Title: medium-chain specific acyl-CoA dehydrogenase, mitochondrial (XP_017266291.1) in Kryptolebias marmoratus

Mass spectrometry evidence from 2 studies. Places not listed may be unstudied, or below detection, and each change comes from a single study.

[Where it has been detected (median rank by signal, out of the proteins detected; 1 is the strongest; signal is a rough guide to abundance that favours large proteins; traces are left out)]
- liver [#100 of 800 (1 study)]
- brain [#200 of 810 (1 study)]
- forebrain [#300 of 1200 (1 study)]